## Aldehyde dehydrogenase domain-containing protein (EGM_09976) in Macaca fascicularis

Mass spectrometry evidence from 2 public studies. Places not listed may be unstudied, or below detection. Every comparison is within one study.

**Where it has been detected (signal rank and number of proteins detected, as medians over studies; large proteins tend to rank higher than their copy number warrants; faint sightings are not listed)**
liver | rank 2100 of 4300 (1 study)
spinal cord | rank 3100 of 5200 (1 study)
cerebral cortex | rank 3500 of 5300 (1 study)